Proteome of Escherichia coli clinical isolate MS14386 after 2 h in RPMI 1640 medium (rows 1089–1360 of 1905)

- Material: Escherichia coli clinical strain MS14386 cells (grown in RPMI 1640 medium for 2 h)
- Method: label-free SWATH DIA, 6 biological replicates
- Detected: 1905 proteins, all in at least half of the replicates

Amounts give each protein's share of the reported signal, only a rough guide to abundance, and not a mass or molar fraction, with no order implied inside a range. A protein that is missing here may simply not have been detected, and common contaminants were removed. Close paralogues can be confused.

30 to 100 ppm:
gene	protein_name
aas	Bifunctional protein Aas
appC	Cytochrome bd-II ubiquinol oxidase subunit 1
argH	Argininosuccinate lyase
argP	HTH-type transcriptional regulator ArgP
aroE	Shikimate dehydrogenase (NADP(+))
artJ	ABC transporter arginine-binding protein 1
astA	Arginine N-succinyltransferase
astE	Succinylglutamate desuccinylase
avtA	Valine--pyruvate aminotransferase
bcsC	Cellulose synthase operon protein C
casC	CRISPR system Cascade subunit CasC
cmoB	tRNA U34 carboxymethyltransferase
coaD	Phosphopantetheine adenylyltransferase
corA	Magnesium transport protein CorA
cpdA	3',5'-cyclic adenosine monophosphate phosphodiesterase CpdA
crl	Sigma factor-binding protein Crl
dapE	Succinyl-diaminopimelate desuccinylase
dedD	Cell division protein DedD
degS	Serine endoprotease DegS
dhaL	PEP-dependent dihydroxyacetone kinase, ADP-binding subunit DhaL
dnaB	Replicative DNA helicase DnaB
dnaX	DNA polymerase III subunit tau
dusA	tRNA-dihydrouridine(20/20a) synthase
edd	Phosphogluconate dehydratase
emrA	Multidrug export protein EmrA
entF	Enterobactin synthase component F
eutL	Bacterial microcompartment shell protein EutL
evgA	DNA-binding transcriptional activator EvgA
exbD	Biopolymer transport protein ExbD
exuR	Exu regulon transcriptional regulator
fadB	Fatty acid oxidation complex subunit alpha
fadD	Long-chain-fatty-acid--CoA ligase
fadJ	Fatty acid oxidation complex subunit alpha
fdnG	Formate dehydrogenase, nitrate-inducible, major subunit
fdx	2Fe-2S ferredoxin
feoA	Fe(2+) transport protein A
fepB	Ferric enterobactin-binding periplasmic protein FepB
fimD	Outer membrane usher protein FimD
fldA	Flavodoxin 1
ftsK	DNA translocase FtsK
fucI	L-fucose isomerase
fucO	Lactaldehyde reductase
galT	Galactose-1-phosphate uridylyltransferase
garD	Galactarate dehydratase (L-threo-forming)
gcvR	Glycine cleavage system transcriptional repressor
gfcC	Uncharacterized protein GfcC
gnsA	Protein GnsA
gsk	Guanosine-inosine kinase
hcxB	Hydroxycarboxylate dehydrogenase B
helD	DNA helicase IV
hemD	Uroporphyrinogen-III synthase
hexR	HTH-type transcriptional regulator HexR
hisA	1-(5-phosphoribosyl)-5-[(5-phosphoribosylamino)methylideneamino] imidazole-4-carboxamide isomerase
hisC	Histidinol-phosphate aminotransferase
hisF	Imidazole glycerol phosphate synthase subunit HisF
hisH	Imidazole glycerol phosphate synthase subunit HisH
hscB	Co-chaperone protein HscB
hsdR	Type I restriction enzyme EcoKI endonuclease subunit
hslJ	Heat shock protein HslJ
hypE	Carbamoyl dehydratase HypE
ibaG	Acid stress protein IbaG
ibpA	Small heat shock protein IbpA
ilvG	Acetolactate synthase isozyme 2 large subunit
iraP	Anti-adapter protein IraP
ispD	2-C-methyl-D-erythritol 4-phosphate cytidylyltransferase
ispF	2-C-methyl-D-erythritol 2,4-cyclodiphosphate synthase
kdsC	3-deoxy-D-manno-octulosonate 8-phosphate phosphatase KdsC
lasT	Uncharacterized tRNA/rRNA methyltransferase LasT
ldcA	Murein tetrapeptide carboxypeptidase
leuC	3-isopropylmalate dehydratase large subunit
lolD	Lipoprotein-releasing system ATP-binding protein LolD
lplA	Lipoate-protein ligase A
lptG	Lipopolysaccharide export system permease protein LptG
lpxB	Lipid-A-disaccharide synthase
lpxC	UDP-3-O-acyl-N-acetylglucosamine deacetylase
lpxM	Lipid A biosynthesis myristoyltransferase
lsrF	3-hydroxy-5-phosphonooxypentane-2,4-dione thiolase
ltnD	L-threonate dehydrogenase
lysA	Diaminopimelate decarboxylase
malY	Protein MalY
mdaB	NADPH:quinone oxidoreductase MdaB
melA	Alpha-galactosidase
menC	o-succinylbenzoate synthase
menF	Isochorismate synthase MenF
metF	5,10-methylenetetrahydrofolate reductase
mglA	Galactose/methyl galactoside import ATP-binding protein MglA
mgsA	Methylglyoxal synthase
mipA	MltA-interacting protein
mlaB	Intermembrane phospholipid transport system binding protein MlaB
mltB	Membrane-bound lytic murein transglycosylase B
moaC	Cyclic pyranopterin monophosphate synthase
modF	ABC transporter ATP-binding protein ModF
mprA	Transcriptional repressor MprA
mraZ	Transcriptional regulator MraZ
msrP	Protein-methionine-sulfoxide reductase catalytic subunit MsrP
murQ	N-acetylmuramic acid 6-phosphate etherase
mutL	DNA mismatch repair protein MutL
nadC	Nicotinate-nucleotide pyrophosphorylase [carboxylating]
nanA	N-acetylneuraminate lyase
nanE	Putative N-acetylmannosamine-6-phosphate 2-epimerase
nanM	N-acetylneuraminate epimerase
nanR	HTH-type transcriptional repressor NanR
napB	Periplasmic nitrate reductase, electron transfer subunit
narI	Respiratory nitrate reductase 1 gamma chain
narP	Nitrate/nitrite response regulator protein NarP
narY	Respiratory nitrate reductase 2 beta chain
nemA	N-ethylmaleimide reductase
nfrA	Bacteriophage adsorption protein A
nfsA	Oxygen-insensitive NADPH nitroreductase
nirD	Nitrite reductase (NADH) small subunit
nlpI	Lipoprotein NlpI
panD	Aspartate 1-decarboxylase
pcm	Protein-L-isoaspartate O-methyltransferase
pcnB	Poly(A) polymerase I
pdxA	4-hydroxythreonine-4-phosphate dehydrogenase
pdxK	Pyridoxine/pyridoxal/pyridoxamine kinase
phoB	Phosphate regulon transcriptional regulatory protein PhoB
plsC	1-acyl-sn-glycerol-3-phosphate acyltransferase
pqiC	Intermembrane transport lipoprotein PqiC
prfA	Peptide chain release factor RF1
prmA	Ribosomal protein L11 methyltransferase
proP	Proline/betaine transporter
proXp-y	Multifunctional Ser/Thr-tRNA deacylase ProXp-y
prpE	Propionate--CoA ligase
ptsP	Phosphoenolpyruvate-dependent phosphotransferase system
purN	Phosphoribosylglycinamide formyltransferase
pxpB	5-oxoprolinase subunit B
queA	S-adenosylmethionine:tRNA ribosyltransferase-isomerase
queC	7-cyano-7-deazaguanine synthase
queE	7-carboxy-7-deazaguanine synthase
radA	DNA repair protein RadA
rcnB	Nickel/cobalt homeostasis protein RcnB
ribF	Bifunctional riboflavin kinase/FMN adenylyltransferase
rihC	Non-specific ribonucleoside hydrolase RihC
rimO	Ribosomal protein uS12 methylthiotransferase RimO
rlmE	Ribosomal RNA large subunit methyltransferase E
rlmG	Ribosomal RNA large subunit methyltransferase G
rlmI	Ribosomal RNA large subunit methyltransferase I
rlmM	Ribosomal RNA large subunit methyltransferase M
rlmN	Dual-specificity RNA methyltransferase RlmN
rluB	Ribosomal large subunit pseudouridine synthase B
rng	Ribonuclease G
rpoN	RNA polymerase sigma-54 factor
rsmA	Ribosomal RNA small subunit methyltransferase A
rsmB	Ribosomal RNA small subunit methyltransferase B
rsmE	Ribosomal RNA small subunit methyltransferase E
rsmG	Ribosomal RNA small subunit methyltransferase G
rsmI	Ribosomal RNA small subunit methyltransferase I
ruvB	Holliday junction branch migration complex subunit RuvB
sapA	Probable ABC transporter periplasmic-binding protein SapA
sapF	Putrescine export system ATP-binding protein SapF
sbcB	Exodeoxyribonuclease I
serB	Phosphoserine phosphatase
speC	Constitutive ornithine decarboxylase
speD	S-adenosylmethionine decarboxylase proenzyme
speG	Spermidine N(1)-acetyltransferase
srlD	Sorbitol-6-phosphate 2-dehydrogenase
sspB	Stringent starvation protein B
sufE	Cysteine desulfuration protein SufE
tam	Trans-aconitate 2-methyltransferase
tamA	Translocation and assembly module subunit TamA
tar	Methyl-accepting chemotaxis protein II
tdcA	HTH-type transcriptional regulator TdcA
tdcG	L-serine dehydratase TdcG
tgt	Queuine tRNA-ribosyltransferase
thiL	Thiamine-monophosphate kinase
tolQ	Tol-Pal system protein TolQ
traT	TraT complement resistance protein
trmA	tRNA/tmRNA (uracil-C(5))-methyltransferase
trmB	tRNA (guanine-N(7)-)-methyltransferase
truD	tRNA pseudouridine synthase D
tsaE	tRNA threonylcarbamoyladenosine biosynthesis protein TsaE
tsr	Methyl-accepting chemotaxis protein I
ubiB	Probable protein kinase UbiB
ubiG	Ubiquinone biosynthesis O-methyltransferase
ubiX	Flavin prenyltransferase UbiX
uvrD	DNA helicase II
uvrY	Response regulator UvrY
waaA	3-deoxy-D-manno-octulosonic acid transferase
wecE	dTDP-4-amino-4,6-dideoxygalactose transaminase
xdhB	Putative xanthine dehydrogenase FAD-binding subunit XdhB
xseB	Exodeoxyribonuclease 7 small subunit
xylF	D-xylose-binding periplasmic protein
yadG	Uncharacterized ABC transporter ATP-binding protein YadG
yaeP	UPF0253 protein YaeP
yafC	Uncharacterized HTH-type transcriptional regulator YafC
yafD	UPF0294 protein YafD
yafV	Omega-amidase YafV
ybbA	Uncharacterized ABC transporter ATP-binding protein YbbA
ybdK	Putative glutamate--cysteine ligase 2
ybdR	Uncharacterized zinc-type alcohol dehydrogenase-like protein YbdR
ybeM	Putative protein YbeM
ybgA	Uncharacterized protein YbgA
ybjI	5-amino-6-(5-phospho-D-ribitylamino)uracil phosphatase YbjI
ycbB	Probable L,D-transpeptidase YcbB
ycbX	Uncharacterized protein YcbX
yccX	Acylphosphatase
yceD	Large ribosomal RNA subunit accumulation protein YceD
yceI	Protein YceI
yceM	Putative oxidoreductase YceM
ycfH	Uncharacterized metal-dependent hydrolase YcfH
yciA	Acyl-CoA thioester hydrolase YciA
yddE	Uncharacterized isomerase YddE
ydeJ	Protein YdeJ
ydhQ	Protein YdhQ
yeaR	Uncharacterized protein YeaR
yecD	Isochorismatase family protein YecD
yecM	Protein YecM
yegS	Lipid kinase YegS
yfbR	5'-deoxynucleotidase YfbR
yfcD	Uncharacterized Nudix hydrolase YfcD
yfcF	Glutathione S-transferase YfcF
yfcG	Disulfide-bond oxidoreductase YfcG
yfcH	Epimerase family protein YfcH
yfcL	Uncharacterized protein YfcL
yffB	Protein YffB
ygeR	Uncharacterized lipoprotein YgeR
ygeW	Putative carbamoyltransferase YgeW
ygfB	UPF0149 protein YgfB
yggS	Pyridoxal phosphate homeostasis protein
ygjR	Uncharacterized oxidoreductase YgjR
yhbY	RNA-binding protein YhbY
yheO	Uncharacterized protein YheO
yheS	Probable ATP-binding protein YheS
yhfA	Protein YhfA
yiaY	Probable alcohol dehydrogenase
yigB	5-amino-6-(5-phospho-D-ribitylamino)uracil phosphatase YigB
yjdI	Uncharacterized protein YjdI
yjjI	Uncharacterized protein YjjI
ymgD	Uncharacterized protein YmgD
ynfG	Probable anaerobic dimethyl sulfoxide reductase chain YnfG
yodD	Uncharacterized protein YodD
yohF	Uncharacterized oxidoreductase YohF
ypfH	Esterase YpfH
ypfJ	Uncharacterized protein YpfJ
yqfB	N(4)-acetylcytidine amidohydrolase
yqjE	Inner membrane protein YqjE
ytfP	Gamma-glutamylcyclotransferase family protein YtfP
zapD	Cell division protein ZapD
zntA	Zinc/cadmium/lead-transporting P-type ATPase
znuA	High-affinity zinc uptake system protein ZnuA

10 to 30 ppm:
gene	name
ampC	Beta-lactamase
anmK	Anhydro-N-acetylmuramic acid kinase
ansA	L-asparaginase 1
clsA	Cardiolipin synthase A
csdE	Sulfur acceptor protein CsdE
eptC	Phosphoethanolamine transferase EptC
fadH	2,4-dienoyl-CoA reductase [(2E)-enoyl-CoA-producing]
folX	Dihydroneopterin triphosphate 2'-epimerase
frdC	Fumarate reductase subunit C
fsaA	Fructose-6-phosphate aldolase 1
garL	5-keto-4-deoxy-D-glucarate aldolase
gmhB	D-glycero-beta-D-manno-heptose-1,7-bisphosphate 7-phosphatase
lhgD	L-2-hydroxyglutarate dehydrogenase
lsrB	Autoinducer 2-binding protein LsrB
pitA	Low-affinity inorganic phosphate transporter PitA
qorB	Quinone oxidoreductase 2
rimM	Ribosome maturation factor RimM
rpmE	Large ribosomal subunit protein bL31
tabA	Toxin-antitoxin biofilm protein TabA
tcyN	L-cystine transport system ATP-binding protein TcyN
tusE	Sulfurtransferase TusE
waaF	Lipopolysaccharide heptosyltransferase 2
yaaA	DNA-binding and peroxide stress resistance protein YaaA
yafE	Uncharacterized protein YafE
ybaL	Putative cation/proton antiporter YbaL
ycaO	Ribosomal protein S12 methylthiotransferase accessory factor YcaO
yciH	Uncharacterized protein YciH
yeiQ	Uncharacterized oxidoreductase YeiQ
yidR	Uncharacterized protein YidR
yjaG	Uncharacterized protein YjaG
ykgE	Uncharacterized protein YkgE